== Rattus norvegicus Tetratricopeptide repeat protein 12 (Ttc12) ==

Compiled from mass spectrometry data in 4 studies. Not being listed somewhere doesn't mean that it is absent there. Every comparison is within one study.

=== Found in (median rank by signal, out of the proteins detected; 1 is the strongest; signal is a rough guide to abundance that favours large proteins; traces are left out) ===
• spermatids [no. 670 of 4200 (1 study)]
• spermatocytes [no. 870 of 4300 (1 study)]
• bone marrow mesenchymal stromal cells [no. 3000 of 7300 (1 study)]
• testis [no. 2800 of 5600 (1 study)]
• INS-1E cells [no. 6000 of 10000 (1 study)]

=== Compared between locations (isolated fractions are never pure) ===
• Rattus norvegicus | testis vs kidney | quantified only in testis (n=4)